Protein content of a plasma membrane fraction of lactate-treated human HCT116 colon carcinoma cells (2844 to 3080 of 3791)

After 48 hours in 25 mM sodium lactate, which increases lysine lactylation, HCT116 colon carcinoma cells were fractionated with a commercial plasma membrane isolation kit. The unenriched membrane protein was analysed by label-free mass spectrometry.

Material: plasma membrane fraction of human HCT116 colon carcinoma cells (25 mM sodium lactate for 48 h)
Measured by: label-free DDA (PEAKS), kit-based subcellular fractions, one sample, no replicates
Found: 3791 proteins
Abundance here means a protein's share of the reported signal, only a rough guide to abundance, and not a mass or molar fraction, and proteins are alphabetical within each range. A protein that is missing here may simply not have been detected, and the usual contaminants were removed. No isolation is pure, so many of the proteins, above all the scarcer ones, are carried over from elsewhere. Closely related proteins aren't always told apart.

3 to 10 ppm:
{"gene": "AAMP", "name": "Angio-associated migratory cell protein", "known location": "cell membrane and cytoplasm"}
{"gene": "AARSD1", "name": "Alanyl-tRNA editing protein Aarsd1", "known location": "cytoplasm"}
{"gene": "ABCB7", "name": "Iron-sulfur clusters transporter ABCB7, mitochondrial", "known location": "mitochondrion"}
{"gene": "ACSL1", "name": "Long-chain-fatty-acid--CoA ligase 1", "known location": "mitochondrion and peroxisome"}
{"gene": "ADIPOR1", "name": "Adiponectin receptor protein 1", "known location": "cell membrane"}
{"gene": "AGRN", "name": "Agrin", "known location": "secreted and extracellular space"}
{"gene": "AKT1S1", "name": "Proline-rich AKT1 substrate 1", "known location": "cytoplasm and cytosol"}
{"gene": "ALG6", "name": "Dolichyl pyrophosphate Man9GlcNAc2 alpha-1,3-glucosyltransferase", "known location": "endoplasmic reticulum"}
{"gene": "ANKHD1", "name": "Ankyrin repeat and KH domain-containing protein 1", "known location": "cytoplasm"}
{"gene": "ANKRD17", "name": "Ankyrin repeat domain-containing protein 17", "known location": "cytoplasm and nucleus"}
{"gene": "APOBEC3C", "name": "DNA dC->dU-editing enzyme APOBEC-3C", "known location": "nucleus and cytoplasm"}
{"gene": "APOBEC3F", "name": "DNA dC->dU-editing enzyme APOBEC-3F", "known location": "cytoplasm and p-body"}
{"gene": "ARFGAP1", "name": "ADP-ribosylation factor GTPase-activating protein 1", "known location": "cytoplasm and Golgi"}
{"gene": "ARFRP1", "name": "ADP-ribosylation factor-related protein 1", "known location": "Golgi"}
{"gene": "ARPC1A", "name": "Actin-related protein 2/3 complex subunit 1A", "known location": "cytoplasm and cytoskeleton"}
{"gene": "ASS1", "name": "Argininosuccinate synthase", "known location": "cytoplasm and cytosol"}
{"gene": "ATP5F1E", "name": "ATP synthase F(1) complex subunit epsilon, mitochondrial", "known location": "mitochondrion"}
{"gene": "BLOC1S1", "name": "Biogenesis of lysosome-related organelles complex 1 subunit 1", "known location": "mitochondrion and cytoplasm"}
{"gene": "BRCC3", "name": "Lys-63-specific deubiquitinase BRCC36", "known location": "nucleus and cytoplasm"}
{"gene": "BUD31", "name": "Protein BUD31 homolog", "known location": "nucleus"}
{"gene": "C1orf122", "name": "Uncharacterized protein C1orf122", "known location": ""}
{"gene": "CA12", "name": "Carbonic anhydrase 12", "known location": "membrane and cell membrane"}
{"gene": "CASP8", "name": "Caspase-8", "known location": "cytoplasm and nucleus"}
{"gene": "CCAR1", "name": "Cell division cycle and apoptosis regulator protein 1", "known location": "cytoplasm and perinuclear region"}
{"gene": "CCDC137", "name": "Coiled-coil domain-containing protein 137", "known location": "chromosome"}
{"gene": "CCDC6", "name": "Coiled-coil domain-containing protein 6", "known location": "cytoplasm and cytoskeleton"}
{"gene": "CDC42BPA", "name": "Serine/threonine-protein kinase MRCK alpha", "known location": "cytoplasm and cell projection"}
{"gene": "CDK2", "name": "Cyclin-dependent kinase 2", "known location": "cytoplasm and cytoskeleton"}
{"gene": "CDK5", "name": "Cyclin-dependent kinase 5", "known location": "cytoplasm and nucleus"}
{"gene": "CNOT3", "name": "CCR4-NOT transcription complex subunit 3", "known location": "cytoplasm and nucleus"}
{"gene": "COASY", "name": "Bifunctional coenzyme A synthase", "known location": "cytoplasm and mitochondrion"}
{"gene": "COG4", "name": "Conserved oligomeric Golgi complex subunit 4", "known location": "cytoplasm and cytosol"}
{"gene": "COPG2", "name": "Coatomer subunit gamma-2", "known location": "cytoplasm and cytosol"}
{"gene": "CPT2", "name": "Carnitine O-palmitoyltransferase 2, mitochondrial", "known location": "mitochondrion"}
{"gene": "CSNK1E", "name": "Casein kinase I isoform epsilon", "known location": "cytoplasm and nucleus"}
{"gene": "CSNK1G2", "name": "Casein kinase I isoform gamma-2", "known location": "cytoplasm and cell cortex"}
{"gene": "CSNK2A2", "name": "Casein kinase II subunit alpha'", "known location": "nucleus and cytoplasm"}
{"gene": "CTBP1", "name": "C-terminal-binding protein 1", "known location": "cytoplasm and nucleus"}
{"gene": "DBT", "name": "Lipoamide acyltransferase component of branched-chain alpha-keto acid dehydrogenase complex, mitochondrial", "known location": "mitochondrion"}
{"gene": "DCAF7", "name": "DDB1- and CUL4-associated factor 7", "known location": "cytoplasm and nucleus"}
{"gene": "DCPS", "name": "m7GpppX diphosphatase", "known location": "cytoplasm and nucleus"}
{"gene": "DCTN3", "name": "Dynactin subunit 3", "known location": "cytoplasm and cytoskeleton"}
{"gene": "DNAJC16", "name": "DnaJ homolog subfamily C member 16", "known location": "endoplasmic reticulum"}
{"gene": "DOCK9", "name": "Dedicator of cytokinesis protein 9", "known location": "endomembrane system"}
{"gene": "DPP3", "name": "Dipeptidyl peptidase 3", "known location": "cytoplasm and cytosol"}
{"gene": "DST", "name": "Dystonin", "known location": "cytoplasm and cytoskeleton"}
{"gene": "DTNA", "name": "Dystrobrevin alpha", "known location": "cytoplasm and synapse"}
{"gene": "DTYMK", "name": "Thymidylate kinase", "known location": ""}
{"gene": "ECHDC1", "name": "Ethylmalonyl-CoA decarboxylase", "known location": "cytoplasm and cytosol"}
{"gene": "ECSIT", "name": "Evolutionarily conserved signaling intermediate in Toll pathway, mitochondrial", "known location": "cytoplasm and nucleus"}
{"gene": "EEPD1", "name": "Endonuclease/exonuclease/phosphatase family domain-containing protein 1", "known location": ""}
{"gene": "EIF1B", "name": "Eukaryotic translation initiation factor 1b", "known location": ""}
{"gene": "EIF2B3", "name": "Translation initiation factor eIF2B subunit gamma", "known location": "cytoplasm and cytosol"}
{"gene": "EIF2B5", "name": "Translation initiation factor eIF2B subunit epsilon", "known location": "cytoplasm and cytosol"}
{"gene": "ENOPH1", "name": "Enolase-phosphatase E1", "known location": "cytoplasm and nucleus"}
{"gene": "EPS15", "name": "Epidermal growth factor receptor substrate 15", "known location": "cytoplasm and cell membrane"}
{"gene": "ERAL1", "name": "GTPase Era, mitochondrial", "known location": "mitochondrion"}
{"gene": "ERCC2", "name": "General transcription and DNA repair factor IIH helicase subunit XPD", "known location": "nucleus and cytoplasm"}
{"gene": "ERGIC3", "name": "Endoplasmic reticulum-Golgi intermediate compartment protein 3", "known location": "endoplasmic reticulum and Golgi"}
{"gene": "EXOC3", "name": "Exocyst complex component 3", "known location": "cytoplasm and perinuclear region"}
{"gene": "EXOSC2", "name": "Exosome complex component RRP4", "known location": "cytoplasm and nucleus"}
{"gene": "FAM136A", "name": "Protein FAM136A", "known location": ""}
{"gene": "FAM50A", "name": "Protein FAM50A", "known location": "nucleus"}
{"gene": "FAM91A1", "name": "Protein FAM91A1", "known location": "Golgi and cytoplasmic vesicle"}
{"gene": "FBXO22", "name": "F-box only protein 22", "known location": "cytoplasm and nucleus"}
{"gene": "FKBP15", "name": "FK506-binding protein 15", "known location": "cytoplasm and cell projection"}
{"gene": "FLNC", "name": "Filamin-C", "known location": "cytoplasm and membrane"}
{"gene": "FOXRED1", "name": "FAD-dependent oxidoreductase domain-containing protein 1", "known location": "mitochondrion"}
{"gene": "FZD7", "name": "Frizzled-7", "known location": "cell membrane and endosome membrane"}
{"gene": "GAK", "name": "Cyclin-G-associated kinase", "known location": "cytoplasm and perinuclear region"}
{"gene": "GALK1", "name": "Galactokinase", "known location": ""}
{"gene": "GCLC", "name": "Glutamate--cysteine ligase catalytic subunit", "known location": ""}
{"gene": "GCLM", "name": "Glutamate--cysteine ligase regulatory subunit", "known location": ""}
{"gene": "GDPD1", "name": "Lysophospholipase D GDPD1", "known location": "cytoplasm and membrane"}
{"gene": "GGCT", "name": "Gamma-glutamylcyclotransferase", "known location": ""}
{"gene": "GLUL", "name": "Glutamine synthetase", "known location": "cytoplasm and cytosol"}
{"gene": "GRTP1", "name": "Growth hormone-regulated TBC protein 1", "known location": ""}
{"gene": "GTF2E1", "name": "General transcription factor IIE subunit 1", "known location": "nucleus"}
{"gene": "GULP1", "name": "PTB domain-containing engulfment adapter protein 1", "known location": "cytoplasm"}
{"gene": "GYG1", "name": "Glycogenin-1", "known location": "cytoplasm and nucleus"}
{"gene": "GYS1", "name": "Glycogen [starch] synthase, muscle", "known location": ""}
{"gene": "HBS1L", "name": "HBS1-like protein", "known location": "cytoplasm"}
{"gene": "HDGFL2", "name": "Hepatoma-derived growth factor-related protein 2", "known location": "nucleus and cytoplasm"}
{"gene": "HECTD1", "name": "E3 ubiquitin-protein ligase HECTD1", "known location": ""}
{"gene": "HEXIM1", "name": "Protein HEXIM1", "known location": "nucleus and cytoplasm"}
{"gene": "HIBCH", "name": "3-hydroxyisobutyryl-CoA hydrolase, mitochondrial", "known location": "mitochondrion"}
{"gene": "HID1", "name": "Protein HID1", "known location": "cytoplasm and Golgi"}
{"gene": "HLA-F", "name": "HLA class I histocompatibility antigen, alpha chain F", "known location": "cell membrane and early endosome membrane"}
{"gene": "HMGN2", "name": "Non-histone chromosomal protein HMG-17", "known location": "nucleus and cytoplasm"}
{"gene": "HPSE", "name": "Heparanase", "known location": "lysosome and secreted"}
{"gene": "HSPA2", "name": "Heat shock-related 70 kDa protein 2", "known location": "cytoplasm and cytoskeleton"}
{"gene": "HSPA4L", "name": "Heat shock 70 kDa protein 4L", "known location": "cytoplasm and nucleus"}
{"gene": "HSPBP1", "name": "Hsp70-binding protein 1", "known location": ""}
{"gene": "IMPDH1", "name": "Inosine-5'-monophosphate dehydrogenase 1", "known location": "cytoplasm and nucleus"}
{"gene": "ITSN2", "name": "Intersectin-2", "known location": "cytoplasm"}
{"gene": "JAG1", "name": "Protein jagged-1", "known location": "membrane and cell membrane"}
{"gene": "KCMF1", "name": "E3 ubiquitin-protein ligase KCMF1", "known location": "cytoplasm and late endosome"}
{"gene": "KDELR3", "name": "ER lumen protein-retaining receptor 3", "known location": "endoplasmic reticulum and Golgi"}
{"gene": "KIF2A", "name": "Kinesin-like protein KIF2A", "known location": "cytoplasm and cytoskeleton"}
{"gene": "LHPP", "name": "Phospholysine phosphohistidine inorganic pyrophosphate phosphatase", "known location": "cytoplasm and nucleus"}
{"gene": "LPAR1", "name": "Lysophosphatidic acid receptor 1", "known location": "cell surface and cell membrane"}
{"gene": "LSM6", "name": "U6 snRNA-associated Sm-like protein LSm6", "known location": "cytoplasm and nucleus"}
{"gene": "LUC7L", "name": "Putative RNA-binding protein Luc7-like 1", "known location": ""}
{"gene": "MACROD1", "name": "ADP-ribose glycohydrolase MACROD1", "known location": "nucleus"}
{"gene": "MAN1A2", "name": "Mannosyl-oligosaccharide 1,2-alpha-mannosidase IB", "known location": "Golgi"}
{"gene": "MANBA", "name": "Beta-mannosidase", "known location": "lysosome"}
{"gene": "MAP7", "name": "Ensconsin", "known location": "cytoplasm and perinuclear region"}
{"gene": "MARVELD3", "name": "MARVEL domain-containing protein 3", "known location": "membrane and cell junction"}
{"gene": "MAT2B", "name": "Methionine adenosyltransferase 2 subunit beta", "known location": ""}
{"gene": "MCOLN1", "name": "Mucolipin-1", "known location": "late endosome membrane and lysosome"}
{"gene": "MGME1", "name": "Mitochondrial genome maintenance exonuclease 1", "known location": "mitochondrion"}
{"gene": "MRM3", "name": "rRNA methyltransferase 3, mitochondrial", "known location": "mitochondrion"}
{"gene": "MRPL14", "name": "Large ribosomal subunit protein uL14m", "known location": "mitochondrion"}
{"gene": "MRPL34", "name": "Large ribosomal subunit protein bL34m", "known location": "mitochondrion"}
{"gene": "MRPS10", "name": "Small ribosomal subunit protein uS10m", "known location": "mitochondrion"}
{"gene": "MRPS12", "name": "Small ribosomal subunit protein uS12m", "known location": "mitochondrion"}
{"gene": "MRRF", "name": "Ribosome-recycling factor, mitochondrial", "known location": "mitochondrion"}
{"gene": "MT-ND2", "name": "NADH-ubiquinone oxidoreductase chain 2", "known location": "mitochondrion"}
{"gene": "MYCBP2", "name": "E3 ubiquitin-protein ligase MYCBP2", "known location": "nucleus and cell projection"}
{"gene": "MYG1", "name": "MYG1 exonuclease", "known location": "nucleus and nucleoplasm"}
{"gene": "NANS", "name": "N-acetylneuraminate-9-phosphate synthase", "known location": ""}
{"gene": "NAPRT", "name": "Nicotinate phosphoribosyltransferase", "known location": "cytoplasm and cytosol"}
{"gene": "NDUFAF4", "name": "NADH dehydrogenase [ubiquinone] 1 alpha subcomplex assembly factor 4", "known location": "mitochondrion and membrane"}
{"gene": "NEK9", "name": "Serine/threonine-protein kinase Nek9", "known location": "cytoplasm and nucleus"}
{"gene": "NEO1", "name": "Neogenin", "known location": "cell membrane"}
{"gene": "NFS1", "name": "Cysteine desulfurase", "known location": "mitochondrion and cytoplasm"}
{"gene": "NFYA", "name": "Nuclear transcription factor Y subunit alpha", "known location": "nucleus"}
{"gene": "NLRP2", "name": "NACHT, LRR and PYD domains-containing protein 2", "known location": "cytoplasm"}
{"gene": "NOL3", "name": "Nucleolar protein 3", "known location": "nucleus and nucleolus"}
{"gene": "NPW", "name": "Neuropeptide W", "known location": "secreted"}
{"gene": "NSUN4", "name": "5-cytosine rRNA methyltransferase NSUN4", "known location": "mitochondrion"}
{"gene": "NT5C2", "name": "Cytosolic purine 5'-nucleotidase", "known location": "cytoplasm and cytosol"}
{"gene": "NUDCD1", "name": "NudC domain-containing protein 1", "known location": "cytoplasm and nucleus"}
{"gene": "NUDCD2", "name": "NudC domain-containing protein 2", "known location": "chromosome and centromere"}
{"gene": "NUP107", "name": "Nuclear pore complex protein Nup107", "known location": "nucleus and nuclear pore complex"}
{"gene": "NUP214", "name": "Nuclear pore complex protein Nup214", "known location": "nucleus and nuclear pore complex"}
{"gene": "OAS3", "name": "2'-5'-oligoadenylate synthase 3", "known location": "cytoplasm and nucleus"}
{"gene": "ORC4", "name": "Origin recognition complex subunit 4", "known location": "nucleus"}
{"gene": "ORMDL1", "name": "ORM1-like protein 1", "known location": "endoplasmic reticulum"}
{"gene": "ORMDL2", "name": "ORM1-like protein 2", "known location": "endoplasmic reticulum"}
{"gene": "PAF1", "name": "RNA polymerase II-associated factor 1 homolog", "known location": "nucleus"}
{"gene": "PAPOLA", "name": "Poly(A) polymerase alpha", "known location": "cytoplasm and nucleus"}
{"gene": "PAWR", "name": "PRKC apoptosis WT1 regulator protein", "known location": "cytoplasm and nucleus"}
{"gene": "PCBD1", "name": "Pterin-4-alpha-carbinolamine dehydratase", "known location": "cytoplasm and nucleus"}
{"gene": "PCID2", "name": "PCI domain-containing protein 2", "known location": "cytoplasm and nucleus"}
{"gene": "PDCD2L", "name": "Programmed cell death protein 2-like", "known location": ""}
{"gene": "PELO", "name": "Protein pelota homolog", "known location": "cytoplasm"}
{"gene": "PIEZO1", "name": "Piezo-type mechanosensitive ion channel component 1", "known location": "endoplasmic reticulum and cell membrane"}
{"gene": "PIGG", "name": "GPI ethanolamine phosphate transferase 2, catalytic subunit", "known location": "endoplasmic reticulum"}
{"gene": "PIN4", "name": "Peptidyl-prolyl cis-trans isomerase NIMA-interacting 4", "known location": "nucleus and nucleolus"}
{"gene": "PLEKHA5", "name": "Pleckstrin homology domain-containing family A member 5", "known location": "cytoplasm"}
{"gene": "PNPO", "name": "Pyridoxine-5'-phosphate oxidase", "known location": ""}
{"gene": "POMP", "name": "Proteasome maturation protein", "known location": "cytoplasm and cytosol"}
{"gene": "POP1", "name": "Ribonucleases P/MRP protein subunit POP1", "known location": "nucleus and nucleolus"}
{"gene": "PPME1", "name": "Protein phosphatase methylesterase 1", "known location": ""}
{"gene": "PRPSAP2", "name": "Phosphoribosyl pyrophosphate synthase-associated protein 2", "known location": ""}
{"gene": "PSEN2", "name": "Presenilin-2", "known location": "endoplasmic reticulum and Golgi"}
{"gene": "PTBP3", "name": "Polypyrimidine tract-binding protein 3", "known location": ""}
{"gene": "PTGR1", "name": "Prostaglandin reductase 1", "known location": "cytoplasm"}
{"gene": "PUM1", "name": "Pumilio homolog 1", "known location": "cytoplasm and p-body"}
{"gene": "PWP1", "name": "Periodic tryptophan protein 1 homolog", "known location": "nucleus and nucleolus"}
{"gene": "RAB12", "name": "Ras-related protein Rab-12", "known location": "recycling endosome membrane and lysosome"}
{"gene": "RAB3GAP1", "name": "Rab3 GTPase-activating protein catalytic subunit", "known location": "cytoplasm and endoplasmic reticulum"}
{"gene": "RCE1", "name": "CAAX prenyl protease 2", "known location": "endoplasmic reticulum"}
{"gene": "RDH13", "name": "Retinol dehydrogenase 13", "known location": "mitochondrion"}
{"gene": "RETREG3", "name": "Reticulophagy regulator 3", "known location": "endoplasmic reticulum"}
{"gene": "RMDN3", "name": "Regulator of microtubule dynamics protein 3", "known location": "mitochondrion and cytoplasm"}
{"gene": "RNF13", "name": "E3 ubiquitin-protein ligase RNF13", "known location": "endoplasmic reticulum and late endosome membrane"}
{"gene": "RPLP0P6", "name": "Putative ribosomal protein uL10-like", "known location": ""}
{"gene": "RPP30", "name": "Ribonuclease P protein subunit p30", "known location": "nucleus and nucleolus"}
{"gene": "RPS19BP1", "name": "Active regulator of SIRT1", "known location": "nucleus and nucleolus"}
{"gene": "RPTOR", "name": "Regulatory-associated protein of mTOR", "known location": "lysosome and cytoplasm"}
{"gene": "RRP9", "name": "U3 small nucleolar RNA-interacting protein 2", "known location": "nucleus and nucleolus"}
{"gene": "RSPRY1", "name": "RING finger and SPRY domain-containing protein 1", "known location": "secreted"}
{"gene": "RTN4RL2", "name": "Reticulon-4 receptor-like 2", "known location": "cell membrane and membrane raft"}
{"gene": "RUSF1", "name": "RUS family member 1", "known location": "membrane"}
{"gene": "SAMHD1", "name": "Deoxynucleoside triphosphate triphosphohydrolase SAMHD1", "known location": "nucleus and chromosome"}
{"gene": "SAP18", "name": "Histone deacetylase complex subunit SAP18", "known location": "nucleus and cytoplasm"}
{"gene": "SEC16A", "name": "Protein transport protein Sec16A", "known location": "endoplasmic reticulum and Golgi"}
{"gene": "SEC24D", "name": "Protein transport protein Sec24D", "known location": "cytoplasmic vesicle and copii-coated vesicle membrane"}
{"gene": "SF3B6", "name": "Splicing factor 3B subunit 6", "known location": "nucleus"}
{"gene": "SH3PXD2B", "name": "SH3 and PX domain-containing protein 2B", "known location": "cytoplasm and cell projection"}
{"gene": "SIL1", "name": "Nucleotide exchange factor SIL1", "known location": "endoplasmic reticulum"}
{"gene": "SLC12A4", "name": "Solute carrier family 12 member 4", "known location": "cell membrane"}
{"gene": "SLC12A6", "name": "Solute carrier family 12 member 6", "known location": "cell membrane and basolateral cell membrane"}
{"gene": "SLC27A1", "name": "Long-chain fatty acid transport protein 1", "known location": "cell membrane and endomembrane system"}
{"gene": "SLC29A2", "name": "Equilibrative nucleoside transporter 2", "known location": "apical cell membrane and basolateral cell membrane"}
{"gene": "SLC33A1", "name": "Acetyl-coenzyme A transporter 1", "known location": "endoplasmic reticulum"}
{"gene": "SLC4A2", "name": "Anion exchange protein 2", "known location": "apical cell membrane and basolateral cell membrane"}
{"gene": "SLC67A1", "name": "Solute carrier family 67 member A1", "known location": "apical cell membrane"}
{"gene": "SMARCA4", "name": "SWI/SNF-related matrix-associated actin-dependent regulator of chromatin subfamily A member 4", "known location": "nucleus"}
{"gene": "SMARCD2", "name": "SWI/SNF-related matrix-associated actin-dependent regulator of chromatin subfamily D member 2", "known location": "nucleus"}
{"gene": "SNF8", "name": "Vacuolar-sorting protein SNF8", "known location": "cytoplasm and endosome membrane"}
{"gene": "SNRPB2", "name": "U2 small nuclear ribonucleoprotein B''", "known location": "nucleus"}
{"gene": "SNX12", "name": "Sorting nexin-12", "known location": "membrane"}
{"gene": "SPECC1", "name": "Cytospin-B", "known location": "nucleus and membrane"}
{"gene": "STAG2", "name": "Cohesin subunit SA-2", "known location": "nucleus and chromosome"}
{"gene": "STARD3", "name": "StAR-related lipid transfer protein 3", "known location": "late endosome membrane"}
{"gene": "STRN3", "name": "Striatin-3", "known location": "cytoplasm and membrane"}
{"gene": "SYAP1", "name": "Synapse-associated protein 1", "known location": "cytoplasm and perinuclear region"}
{"gene": "TAOK2", "name": "Serine/threonine-protein kinase TAO2", "known location": "cytoplasmic vesicle membrane and cytoplasm"}
{"gene": "TBK1", "name": "Serine/threonine-protein kinase TBK1", "known location": "cytoplasm"}
{"gene": "TGFBR1", "name": "TGF-beta receptor type-1", "known location": "cell membrane and cell junction"}
{"gene": "THOP1", "name": "Thimet oligopeptidase", "known location": "cytoplasm"}
{"gene": "TMEM214", "name": "Transmembrane protein 214", "known location": "endoplasmic reticulum"}
{"gene": "TMEM63B", "name": "Mechanosensitive cation channel TMEM63B", "known location": "cell membrane and endoplasmic reticulum"}
{"gene": "TMEM9", "name": "Proton-transporting V-type ATPase complex assembly regulator TMEM9", "known location": "lysosome and late endosome membrane"}
{"gene": "TMEM94", "name": "Transmembrane protein 94", "known location": "endoplasmic reticulum"}
{"gene": "TMTC3", "name": "Protein O-mannosyl-transferase TMTC3", "known location": "membrane and endoplasmic reticulum"}
{"gene": "TNPO2", "name": "Transportin-2", "known location": "cytoplasm and nucleus"}
{"gene": "TRAPPC3", "name": "Trafficking protein particle complex subunit 3", "known location": "Golgi and endoplasmic reticulum"}
{"gene": "TRIP12", "name": "E3 ubiquitin-protein ligase TRIP12", "known location": "nucleus and nucleoplasm"}
{"gene": "TRIP4", "name": "Activating signal cointegrator 1", "known location": "nucleus and cytoplasm"}
{"gene": "TRPM4", "name": "Transient receptor potential cation channel subfamily M member 4", "known location": "cell membrane and endoplasmic reticulum"}
{"gene": "TSC22D1", "name": "TSC22 domain family protein 1", "known location": "cytoplasm and nucleus"}
{"gene": "TTC4", "name": "Tetratricopeptide repeat protein 4", "known location": "nucleus and nucleoplasm"}
{"gene": "TXLNG", "name": "Gamma-taxilin", "known location": "nucleus and cytoplasm"}
{"gene": "UCK2", "name": "Uridine-cytidine kinase 2", "known location": ""}
{"gene": "UGCG", "name": "Ceramide glucosyltransferase", "known location": "Golgi"}
{"gene": "ULBP3", "name": "UL16-binding protein 3", "known location": "cell membrane"}
{"gene": "UNC93B1", "name": "Protein unc-93 homolog B1", "known location": "endoplasmic reticulum and endosome"}
{"gene": "UQCC2", "name": "Ubiquinol-cytochrome c reductase complex assembly factor 2", "known location": "mitochondrion"}
{"gene": "URI1", "name": "Unconventional prefoldin RPB5 interactor 1", "known location": "nucleus and cytoplasm"}
{"gene": "UTP18", "name": "U3 small nucleolar RNA-associated protein 18 homolog", "known location": "nucleus and nucleolus"}
{"gene": "UXS1", "name": "UDP-glucuronic acid decarboxylase 1", "known location": "Golgi"}
{"gene": "VRK1", "name": "Serine/threonine-protein kinase VRK1", "known location": "nucleus and cytoplasm"}
{"gene": "WASHC5", "name": "WASH complex subunit 5", "known location": "cytoplasm and cytosol"}
{"gene": "WASL", "name": "Actin nucleation-promoting factor WASL", "known location": "cytoplasm and cytoskeleton"}
{"gene": "WBP2", "name": "WW domain-binding protein 2", "known location": "cytoplasm and nucleus"}
{"gene": "WDR11", "name": "WD repeat-containing protein 11", "known location": "cytoplasm and cytoskeleton"}
{"gene": "WDR5", "name": "WD repeat-containing protein 5", "known location": "nucleus"}
{"gene": "YAP1", "name": "Transcriptional coactivator YAP1", "known location": "cytoplasm and nucleus"}
{"gene": "YIF1A", "name": "Protein YIF1A", "known location": "endoplasmic reticulum and Golgi"}
{"gene": "YY1", "name": "Transcriptional repressor protein YY1", "known location": "nucleus"}
{"gene": "YY2", "name": "Transcription factor YY2", "known location": "nucleus"}
{"gene": "ZC3H4", "name": "Zinc finger CCCH domain-containing protein 4", "known location": "chromosome"}
{"gene": "ZNG1B", "name": "Zinc-regulated GTPase metalloprotein activator 1B", "known location": "nucleus"}